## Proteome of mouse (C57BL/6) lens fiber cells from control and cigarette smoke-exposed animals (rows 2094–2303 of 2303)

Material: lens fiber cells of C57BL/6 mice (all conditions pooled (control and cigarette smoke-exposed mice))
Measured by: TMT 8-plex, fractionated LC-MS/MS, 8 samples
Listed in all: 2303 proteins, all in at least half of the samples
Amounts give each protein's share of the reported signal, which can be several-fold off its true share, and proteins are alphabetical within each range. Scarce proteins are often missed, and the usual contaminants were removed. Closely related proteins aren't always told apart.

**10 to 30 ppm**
AP-1 complex subunit sigma-2 (Ap1s2) [Q9DB50]; Amyloid-beta A4 precursor protein-binding family A member 3 (Apba3) [O88888]; Rho guanine nucleotide exchange factor 12 (Arhgef12) [F8VQN6]; Autophagy-related protein 16-1 (Atg16l1) [Q8C0J2]; Autophagy protein 5 (Atg5) [Q99J83]; BTB/POZ domain-containing protein 1 (Btbd1) [P58544]; Transcription factor BTF3 (Btf3) [Q64152]; F-box/WD repeat-containing protein 1A (Btrc) [Q3ULA2]; Coiled-coil domain-containing protein 6 (Ccdc6) [D3YZP9].
Chromodomain-helicase-DNA-binding protein 4 (Chd4) [E9QAS5]; Charged multivesicular body protein 5 (Chmp5) [Q9D7S9]; Quinone oxidoreductase-like protein 2 (Cryzl2) [Q3UNZ8]; Citrate synthase, mitochondrial (Cs) [Q9CZU6]; Centriolar satellite-associated tubulin polyglutamylase complex regulator 1 (Cstpp1) [Q8BHR8]; Catenin delta-1 (Ctnnd1) [E9Q8Z5]; DEAD (Asp-Glu-Ala-Asp) box polypeptide 17, isoform CRA_a (Ddx17) [Q3U741]; Elongator complex protein 3 (Elp3) [A0A286YDB8]; ER membrane protein complex subunit 4 (Emc4) [Q9CZX9].
Exocyst complex component 2 (Exoc2) [Q9D4H1]; Exocyst complex component 7 (Exoc7) [O35250]; Fasciculation and elongation protein zeta-2 (Fez2) [D3Z6D5]; Bis(5'-adenosyl)-triphosphatase (Fhit) [E9PZ91]; Focadhesin (Focad) [A2AKG8]; Predicted gene 43738 (Gm43738) [A0A0G2JEA5]; Guanine nucleotide-binding protein subunit alpha-11 (Gna11) [P21278]; Glucosamine 6-phosphate N-acetyltransferase (Gnpnat1) [Q9JK38]; tRNA-queuosine alpha-mannosyltransferase (Gtdc1) [Q8BW56].
HEAT repeat-containing protein 3 (Heatr3) [Q8BQM4]; Hexosaminidase D (Hexdc) [F6UV46]; Protein IMPACT (Impact) [O55091]; Integrin alpha-V (Itgav) [P43406]; Kinesin-like protein (Kif2a) [E0CZ72]; Kinesin light chain 4 (Klc4) [Q9DBS5]; Kelch-like protein 42 (Klhl42) [Q8BFQ9]; Leucine-rich repeat-containing protein 1 (Lrrc1) [Q80VQ1]; Enoyl-[acyl-carrier-protein] reductase, mitochondrial (Mecr) [Q9DCS3].
Metaxin-2 (Mtx2) [O88441]; Acyl-coenzyme A diphosphatase NUDT19 (Nudt19) [P11930]; DNA-directed RNA polymerase II subunit RPB4 (Polr2d) [Q9D7M8]; Protein phosphatase 1 regulatory subunit 12A (Ppp1r12a) [Q9DBR7]; Ras-related protein Rab-12 (Rab12) [A2CG35]; RanBP-type and C3HC4-type zinc finger-containing protein 1 (Rbck1) [Q9WUB0]; Sorting and assembly machinery component 50 homolog (Samm50) [Q8BGH2]; SEC14-like 5 (S. cerevisiae) (Sec14l5) [B2RXM5]; Sestrin-3 (Sesn3) [Q9CYP7].
Endophilin-A2 (Sh3gl1) [Q62419]; Shootin-1 (Shtn1) [Q8K2Q9]; Sorting nexin 22 (Snx22) [Q8C084]; Serrate RNA effector molecule homolog (Srrt) [Q99MR6]; Small ubiquitin-related modifier 2 (Sumo2) [P61957]; Surfeit locus protein 1 (Surf1) [P09925]; TNF receptor-associated factor 2 (Traf2) [P39429]; Vesicle-associated membrane protein 3 (Vamp3) [P63024]; Synaptic vesicle membrane protein VAT-1 homolog-like (Vat1l) [Q80TB8].
Deubiquitinating protein VCIP135 (Vcpip1) [A0A0R4J0M9]; WD repeat-containing protein 37 (Wdr37) [Q8CBE3].

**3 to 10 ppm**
1-acylglycerol-3-phosphate O-acyltransferase ABHD5 (Abhd5) [Q9DBL9]; Arf-GAP with coiled-coil, ANK repeat and PH domain-containing protein 2 (Acap2) [A0A338P6P6]; RAC-beta serine/threonine-protein kinase (Akt2) [Q60823]; Aldehyde dehydrogenase (Aldh3a2) [B1ATI0]; N-acetylglucosamine-6-phosphate deacetylase (Amdhd2) [Q8JZV7]; Rabankyrin-5 (Ankfy1) [Q810B6]; Annexin A11 (Anxa11) [P97384]; Amyloid-beta A4 precursor protein-binding family B member 1 (Apbb1) [A0A0R4J2C1]; ADP-ribosylation factor 1 (Arf1) [P84078]; Rho guanine nucleotide exchange factor 10-like protein (Arhgef10l) [A2AWP8].
Armadillo repeat containing 8, isoform CRA_b (Armc8) [G3X920]; Ankyrin repeat and SOCS box protein 6 (Asb6) [Q91ZU1]; Calcium-binding protein 39-like (Cab39l) [Q9DB16]; Calcium/calmodulin-dependent protein kinase type II subunit alpha (Camk2a) [F8WIS9]; Coiled-coil domain-containing protein 93 (Ccdc93) [Q7TQK5]; Choline kinase alpha (Chka) [O54804]; Protein CLEC16A (Clec16a) [Q80U30]; Carboxymethylenebutenolidase homolog (Cmbl) [Q8R1G2]; Collagen alpha-1(IV) chain (Col4a1) [P02463]; COMM domain-containing protein 1 (Commd1) [Q8K4M5].
COMM domain-containing protein 10 (Commd10) [Q8JZY2]; COMM domain-containing protein 5 (Commd5) [A0A0R4J0U7]; Protein CREG1 (Creg1) [O88668]; D-ribitol-5-phosphate cytidylyltransferase (Crppa) [Q5RJG7]; Catenin delta-2 (Ctnnd2) [O35927]; Cortactin-binding protein 2 (Cttnbp2) [B9EJA2]; Cullin-4B (Cul4b) [A2A432]; Cullin-7 (Cul7) [Q8VE73]; Disheveled-associated activator of morphogenesis 1 (Daam1) [Q8BPM0]; Death-associated protein kinase 1 (Dapk1) [Q80YE7].
Protein DENND6A (Dennd6a) [Q8BH65]; Disks large homolog 3 (Dlg3) [P70175]; Protein DOP1B (Dop1b) [Q3UHQ6]; Dipeptidyl peptidase 8 (Dpp8) [Q80YA7]; Desmoplakin (Dsp) [E9Q557]; Enhancer of mRNA decapping 4, isoform CRA_b (Edc4) [G5E896]; Elongation factor-like GTPase 1 (Efl1) [Q8C0D5]; Eukaryotic translation initiation factor 1 (Eif1) [P48024]; Eukaryotic translation initiation factor 1b (Eif1b) [Q9CXU9]; Translation initiation factor eIF-2B subunit delta (Eif2b4) [D3Z780].
Eukaryotic translation initiation factor 2D (Eif2d) [A0A0R4J298]; Eukaryotic translation initiation factor 2 subunit 3, Y-linked (Eif2s3y) [Q9Z0N2]; Ectopic P granules protein 5 homolog (Epg5) [Q80TA9]; Extended synaptotagmin-2 (Esyt2) [Q3TZZ7]; Constitutive coactivator of peroxisome proliferator-activated receptor gamma (Fam120b) [Q6RI63]; Protein FAM210A (Fam210a) [Q8BGY7]; rRNA 2'-O-methyltransferase fibrillarin (Fbl) [P35550]; Squalene synthase (Fdft1) [P53798]; Filamin-C (Flnc) [Q8VHX6]; Gigaxonin (Gan) [F6TZU3].
Guanine nucleotide-binding protein G(t) subunit alpha-1 (Gnat1) [P20612]; Histone H3.3C (H3-5) [P02301]; Histone H3.1 (H3c1) [P68433]; Histone deacetylase 11 (Hdac11) [Q91WA3]; Protein deacetylase HDAC6 (Hdac6) [Q9Z2V5]; Signal peptide peptidase (Hm13) [Q9D8V0]; Heterogeneous nuclear ribonucleoprotein A0 (Hnrnpa0) [Q9CX86]; Heterogeneous nuclear ribonucleoprotein A1 (Hnrnpa1) [Q5EBP8]; Heterogeneous nuclear ribonucleoprotein L-like (Hnrnpll) [Q921F4]; Heterogeneous nuclear ribonucleoprotein U-like protein 1 (Hnrnpul1) [Q8VDM6].
Inactive hydroxysteroid dehydrogenase-like protein 1 (Hsdl1) [Q8BTX9]; Insulin-like growth factor 2 mRNA-binding protein 2 (Igf2bp2) [Q5SF07]; Integrin-linked kinase-associated serine/threonine phosphatase 2C (Ilkap) [Q8R0F6]; Integrator complex subunit 15 (Ints15) [Q8BGA7]; Importin-13 (Ipo13) [Q8K0C1]; Inositol 1,4,5-trisphosphate-gated calcium channel ITPR1 (Itpr1) [P11881]; Kinesin-like protein KIFC3 (Kifc3) [O35231]; L-2-hydroxyglutarate dehydrogenase, mitochondrial (L2hgdh) [Q91YP0]; La-related protein 4B (Larp4b) [Q6A0A2]; L-lactate dehydrogenase B chain (Ldhb) [P16125].
Lysophosphatidylcholine acyltransferase 1 (Lpcat1) [Q3TFD2]; Leucine-rich repeat-containing protein 14 (Lrrc14) [Q8VC16]; Microtubule-associated protein 1B (Map1b) [P14873]; E3 ubiquitin-protein ligase MARCHF5 (Marchf5) [Q3KNM2]; GATOR2 complex protein MIOS (Mios) [Q8VE19]; Mpv17 transgene, kidney disease mutant, isoform CRA_b (Mpv17) [G3UVW1]; Cytochrome c oxidase subunit 2 (Mtco2) [P00405]; Phosphatidylinositol-3,5-bisphosphate 3-phosphatase MTMR6 (Mtmr6) [Q8VE11]; Methionine synthase (Mtr) [A6H5Y3]; Myosin light chain 6B (Myl6b) [Q8CI43].
Unconventional myosin-Ic (Myo1c) [Q9WTI7]; N-acetylneuraminate-9-phosphate synthase (Nans) [Q99J77]; NADH dehydrogenase [ubiquinone] iron-sulfur protein 2, mitochondrial (Ndufs2) [Q91WD5]; Adaptin ear-binding coat-associated protein 1 (Necap1) [Q9CR95]; Glycylpeptide N-tetradecanoyltransferase 2 (Nmt2) [O70311]; Cytosolic 5'-nucleotidase 3A (Nt5c3a) [Q9D020]; NudC domain-containing protein 1 (Nudcd1) [Q6PIP5]; Nuclear pore complex protein Nup155 (Nup155) [Q99P88]; Nuclear pore complex protein Nup85 (Nup85) [Q8R480]; OTU domain-containing protein 7B (Otud7b) [B2RUR8].
MCG129810, isoform CRA_c (Pdxdc1) [A0A0R4J034]; Membrane-associated progesterone receptor component 2 (Pgrmc2) [Q80UU9]; Pleckstrin homology domain-containing family M member 2 (Plekhm2) [Z4YJW6]; Phospholipid scramblase 3 (Plscr3) [Q9JIZ9]; GDP-fucose protein O-fucosyltransferase 1 (Pofut1) [Q91ZW2]; Phosphopantothenoylcysteine decarboxylase (Ppcdc) [Q8BZB2]; Serine/threonine-protein phosphatase 2B catalytic subunit beta isoform (Ppp3cb) [P48453]; PRELI domain containing protein 3A (Prelid3a) [Q8VE85]; 5'-AMP-activated protein kinase subunit gamma-2 (Prkag2) [Q91WG5]; Protein kinase C epsilon type (Prkce) [P16054].
Pre-mRNA-splicing factor 38B (Prpf38b) [Q80SY5]; Proteasome inhibitor PI31 subunit (Psmf1) [Q8BHL8]; Paraspeckle component 1 (Pspc1) [Q8R326]; Purine-rich element-binding protein gamma (Purg) [Q8R4E6]; Paxillin (Pxn) [F8VQ28]; Ras-related protein Rab-39B (Rab39b) [Q8BHC1]; Geranylgeranyl transferase type-2 subunit beta (Rabggtb) [P53612]; Ras-related protein Rap-2a (Rap2a) [Q80ZJ1]; Probable arginine--tRNA ligase, mitochondrial (Rars2) [Q3U186]; Retinol-binding protein 3 (Rbp3) [A0A0R4J0H3].
Protein RCC2 (Rcc2) [Q8BK67]; Ral guanine nucleotide dissociation stimulator-like 3 (Rgl3) [Q3UYI5]; Rho-related GTP-binding protein RhoB (Rhob) [P62746]; Dolichyl-diphosphooligosaccharide--protein glycosyltransferase subunit 2 (Rpn2) [Q9DBG6]; Radial spoke head protein 9 homolog (Rsph9) [Q9D9V4]; Septin-10 (Sept10) [A0A1W2P6J7]; Mothers against decapentaplegic homolog 4 (Smad4) [P97471]; SWI/SNF complex subunit SMARCC2 (Smarcc2) [Q6PDG5]; Structural maintenance of chromosomes protein 3 (Smc3) [Q9CW03]; Guanine nucleotide exchange protein SMCR8 (Smcr8) [Q3UMB5].
U5 small nuclear ribonucleoprotein 200 kDa helicase (Snrnp200) [Q6P4T2]; Small nuclear ribonucleoprotein Sm D3 (Snrpd3) [P62320]; Spectrin alpha chain, erythrocytic 1 (Spta1) [P08032]; Signal recognition particle 9 kDa protein (Srp9) [P49962]; Lupus La protein homolog (Ssb) [P32067]; Signal transducer and activator of transcription (Stat2) [E9QJX9]; Signal transducer and activator of transcription 3 (Stat3) [P42227]; Striatin-interacting protein 1 (Strip1) [Q8C079]; Striatin-4 (Strn4) [P58404]; TBC1 domain family member 22A (Tbc1d22a) [Q8R5A6].
Telomere length regulation protein TEL2 homolog (Telo2) [Q9DC40]; Transmembrane 9 superfamily member 2 (Tm9sf2) [P58021]; Tropomodulin-3 (Tmod3) [Q9JHJ0]; E3 ubiquitin/ISG15 ligase TRIM25 (Trim25) [Q61510]; Triple functional domain protein (Trio) [Q0KL02]; E3 ubiquitin-protein ligase TRIP12 (Trip12) [G5E870]; Protein unc-45 homolog A (Unc45a) [Q99KD5]; Ubiquitin carboxyl-terminal hydrolase 40 (Usp40) [Q8BWR4]; Ubiquitin carboxyl-terminal hydrolase 45 (Usp45) [Q8K387]; WASH complex subunit 2 (Washc2) [Q6PGL7].
WD repeat domain phosphoinositide-interacting protein 3 (Wdr45b) [Q9CR39]; Integrator complex assembly factor WDR73 (Wdr73) [Q9CWR1]; NEDD4-like E3 ubiquitin-protein ligase WWP2 (Wwp2) [Q9DBH0]; Protein yippee-like 5 (Ypel5) [P62700]; Zinc finger CCCH-type antiviral protein 1-like (Zc3hav1l) [Q8BFR1].

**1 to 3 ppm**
Ankyrin repeat and BTB/POZ domain-containing protein 2 (Abtb2) [Q7TQI7]; Armadillo repeat-containing protein 1 (Armc1) [Q9D7A8]; Rab proteins geranylgeranyltransferase component A (Chm) [A2AD03]; Fermitin family homolog 2 (Fermt2) [Q8CIB5]; Basement membrane-specific heparan sulfate proteoglycan core protein (Hspg2) [E9PZ16]; Mitogen-activated protein kinase (Mapk8) [G3X8U9]; Sentrin-specific protease 8 (Senp8) [A0A1L1SRH8]; Tropomodulin-2 (Tmod2) [Q9JKK7]; U6 snRNA phosphodiesterase (Usb1) [A0A0R4J0E0].